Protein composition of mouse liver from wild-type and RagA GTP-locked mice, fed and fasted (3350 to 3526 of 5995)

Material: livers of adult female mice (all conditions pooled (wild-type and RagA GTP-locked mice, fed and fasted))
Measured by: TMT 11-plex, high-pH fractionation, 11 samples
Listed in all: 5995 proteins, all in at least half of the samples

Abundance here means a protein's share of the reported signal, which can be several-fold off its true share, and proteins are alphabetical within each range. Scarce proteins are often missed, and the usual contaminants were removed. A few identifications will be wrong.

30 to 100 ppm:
ATP-binding cassette sub-family G member 8 (Abcg8); Abl interactor 1 (Abi1); Adiponectin (Adipoq); Alpha-2-HS-glycoprotein (Ahsg); Angiopoietin-related protein 6 (Angptl6); E3 ubiquitin-protein ligase ARIH2 (Arih2); ADP-ribosylation factor-like protein 8A (Arl8a); Armadillo repeat-containing protein 8 (Armc8); V-type proton ATPase subunit F (Atp6v1f); Brain acid soluble protein 1 (Basp1); Calmodulin-regulated spectrin-associated protein 2 (Camsap2); Histone-arginine methyltransferase CARM1 (Carm1).
Caspase-1 (Casp1); Chromobox protein homolog 5 (Cbx5); Monocyte differentiation antigen CD14 (Cd14); CD44 antigen (Cd44); Translation initiation factor eIF2 assembly protein (Cdc123); Serine/threonine-protein kinase MRCK gamma (Cdc42bpg); Craniofacial development protein 1 (Cfdp1); Cold-inducible RNA-binding protein (Cirbp); Claudin-3 (Cldn3); Cytidine monophosphate-N-acetylneuraminic acid hydroxylase (Cmah); Cytochrome c oxidase assembly factor 3 homolog, mitochondrial (Coa3); Conserved oligomeric Golgi complex subunit 6 (Cog6).
Conserved oligomeric Golgi complex subunit 8 (Cog8); Coatomer subunit zeta-2 (Copz2); Ketimine reductase mu-crystallin (Crym); Cystatin-B (Cstb); Di-N-acetylchitobiase (Ctbs); CTP synthase 2 (Ctps2); Cytoglobin (Cygb); Cytochrome P450 2B10 (Cyp2b10); Aspartate--tRNA ligase, mitochondrial (Dars2); Probable ATP-dependent RNA helicase DDX20 (Ddx20); ATP-dependent RNA helicase DDX39A (Ddx39a); Derlin-2 (Derl2).
Diacylglycerol O-acyltransferase 1 (Dgat1); 7-dehydrocholesterol reductase (Dhcr7); Dynein light chain roadblock-type 1 (Dynlrb1); Endonuclease/exonuclease/phosphatase family domain-containing protein 1 (Eepd1); Eukaryotic translation initiation factor 3 subunit K (Eif3k); Eukaryotic translation initiation factor 4E transporter (Eif4enif1); Engulfment and cell motility protein 3 (Elmo3); Elongator complex protein 4 (Elp4); Emerin (Emd); Ectonucleotide pyrophosphatase/phosphodiesterase family member 3 (Enpp3); Bis(5'-adenosyl)-triphosphatase enpp4 (Enpp4); Endoplasmic reticulum lectin 1 (Erlec1).
Electron transfer flavoprotein regulatory factor 1 (Etfrf1); Ena/VASP-like protein (Evl); Ficolin-1 (Fcn1); Peptidyl-prolyl cis-trans isomerase FKBP9 (Fkbp9); pre-rRNA 2'-O-ribose RNA methyltransferase FTSJ3 (Ftsj3); Glutaminase kidney isoform, mitochondrial (Gls); Glycolipid transfer protein (Gltp); GDP-mannose 4,6 dehydratase (Gmds); Guanine nucleotide-binding protein-like 3 (Gnl3); G-patch domain and KOW motifs-containing protein (Gpkow); Growth factor receptor-bound protein 14 (Grb14); Hematopoietic lineage cell-specific protein (Hcls1).
Protein deacetylase HDAC6 (Hdac6); Hepatocyte growth factor activator serine protease (Hgfac); Heterogeneous nuclear ribonucleoproteins A2/B1 (Hnrnpa2b1); Interferon-induced protein with tetratricopeptide repeats 3 (Ifit3); Integrator complex subunit 6 (Ints6); Inositol hexakisphosphate kinase 1 (Ip6k1); Insulin receptor substrate 1 (Irs1); Integrin alpha-L (Itgal); Protein KTI12 homolog (Kti12); Low density lipoprotein receptor adapter protein 1 (Ldlrap1); Galectin-3-binding protein (Lgals3bp); DNA ligase 3 (Lig3).
Endoplasmic reticulum junction formation protein lunapark (Lnpk); Volume-regulated anion channel subunit LRRC8A (Lrrc8a); Protein LSM12 (Lsm12); Lymphatic vessel endothelial hyaluronic acid receptor 1 (Lyve1); Mannosyl-oligosaccharide 1,2-alpha-mannosidase IB (Man1a2); Serine/threonine-protein kinase MARK2 (Mark2); NAD-dependent malic enzyme, mitochondrial (Me2); Muskelin (Mkln1); Large ribosomal subunit protein mL51 (Mrpl51); Macrophage scavenger receptor types I and II (Msr1); Unconventional myosin-IXb (Myo9b); N-acetyl-D-glucosamine kinase (Nagk).
NADH dehydrogenase [ubiquinone] 1 beta subcomplex subunit 3 (Ndufb3); NADH dehydrogenase [ubiquinone] flavoprotein 3, mitochondrial (Ndufv3); Nectin-1 (Nectin1); Nectin-3 (Nectin3); Negative elongation factor B (Nelfb); Nuclear factor 1 A-type (Nfia); Nucleolar protein 16 (Nop16); Nuclear receptor-binding factor 2 (Nrbf2); 5'-nucleotidase domain-containing protein 1 (Nt5dc1); Uridine diphosphate glucose pyrophosphatase NUDT14 (Nudt14); Nuclear pore complex protein Nup50 (Nup50); Nuclear pore complex protein Nup85 (Nup85).
Ig alpha chain C region (P01878); Pantothenate kinase 3 (Pank3); Beta-parvin (Parvb); Protein polybromo-1 (Pbrm1); Phosducin-like protein 3 (Pdcl3); 2',5'-phosphodiesterase 12 (Pde12); cGMP-inhibited 3',5'-cyclic phosphodiesterase 3B (Pde3b); Peroxisomal membrane protein PEX16 (Pex16); Phosphatidylinositol 4-phosphate 5-kinase type-1 gamma (Pip5k1c); Pleckstrin homology domain-containing family G member 3 (Plekhg3); Patatin-like phospholipase domain-containing protein 6 (Pnpla6); Peptidyl-prolyl cis-trans isomerase G (Ppig).
Protein phosphatase 3 catalytic subunit alpha (Ppp3ca); Calcineurin subunit B type 1 (Ppp3r1); Serine/threonine-protein phosphatase 6 regulatory subunit 2 (Ppp6r2); Prospero homeobox protein 1 (Prox1); Pre-mRNA-processing factor 39 (Prpf39); 26S proteasome non-ATPase regulatory subunit 10 (Psmd10); Prothymosin alpha (Ptma); Pumilio homolog 2 (Pum2); Pumilio homolog 3 (Pum3); Splicing factor C9orf78 homolog (Q3TQI7); Protein C19orf12 homolog (Q8WUR0); UPF0729 protein C18orf32 homolog (Q91WE4).
Uncharacterized protein C6orf132 homolog (Q91Z58); Ras-related protein Rab-30 (Rab30); Ral GTPase-activating protein subunit alpha-2 (Ralgapa2); RNA-binding protein 27 (Rbm27); RNA-binding protein with multiple splicing (Rbpms); Retinol dehydrogenase 14 (Rdh14); Receptor expression-enhancing protein 3 (Reep3); Ral guanine nucleotide dissociation stimulator-like 3 (Rgl3); E3 ubiquitin-protein ligase RNF13 (Rnf13); Protein XRP2 (Rp2); Large ribosomal subunit protein eL37 (Rpl37); RRP15-like protein (Rrp15).
Replication termination factor 2 (Rtf2); Small COPII coat GTPase SAR1A (Sar1a); SR-related and CTD-associated factor 8 (Scaf8); Stromal cell-derived factor 2-like protein 1 (Sdf2l1); Succinate dehydrogenase assembly factor 2, mitochondrial (Sdhaf2); Succinate dehydrogenase assembly factor 4, mitochondrial (Sdhaf4); Succinate dehydrogenase [ubiquinone] cytochrome b small subunit, mitochondrial (Sdhd); Sialoadhesin (Siglec1); NAD-dependent protein deacylase sirtuin-5, mitochondrial (Sirt5); Src kinase-associated phosphoprotein 2 (Skap2); Solute carrier family 38 member 10 (Slc38a10); Stromal membrane-associated protein 1 (Smap1).
SWI/SNF-related matrix-associated actin-dependent regulator of chromatin subfamily B member 1 (Smarcb1); Telomerase-binding protein EST1A (Smg6); Sphingomyelin phosphodiesterase 2 (Smpd2); Small nuclear ribonucleoprotein Sm D3 (Snrpd3); Sphingosine kinase 2 (Sphk2); Squalene monooxygenase (Sqle); Serine/arginine-rich splicing factor 7 (Srsf7); CMP-N-acetylneuraminate-beta-galactosamide-alpha-2,3-sialyltransferase 4 (St3gal4); Beta-galactoside alpha-2,6-sialyltransferase 1 (St6gal1); Signal transducing adapter molecule 1 (Stam); Striatin-interacting protein 1 (Strip1); Tubulin-specific chaperone D (Tbcd).
Mitochondrial import inner membrane translocase subunit Tim8 A (Timm8a1); Mechanosensitive cation channel TMEM63B (Tmem63b); Mitochondrial import receptor subunit TOM22 homolog (Tomm22); Tumor necrosis factor receptor type 1-associated DEATH domain protein (Tradd); Trafficking protein particle complex subunit 2 (Trappc2); Trafficking protein particle complex subunit 3 (Trappc3); tRNA (guanine(37)-N(1))-methyltransferase (Trmt5); Tubulin beta-3 chain (Tubb3); Ubiquitin-conjugating enzyme E2 R2 (Ube2r2); Ubiquilin-4 (Ubqln4); Uridine-cytidine kinase 1 (Uck1); Ubiquitin carboxyl-terminal hydrolase 40 (Usp40).
Vam6/Vps39-like protein (Vps39); Serine/threonine-protein kinase VRK3 (Vrk3); WW domain-binding protein 2 (Wbp2); WD repeat and FYVE domain-containing protein 1 (Wdfy1); WD repeat domain phosphoinositide-interacting protein 4 (Wdr45); 3'-5' RNA helicase YTHDC2 (Ythdc2); YTH domain-containing family protein 2 (Ythdf2); Abscission/NoCut checkpoint regulator (Zfyve19); Zinc fingers and homeoboxes protein 2 (Zhx2).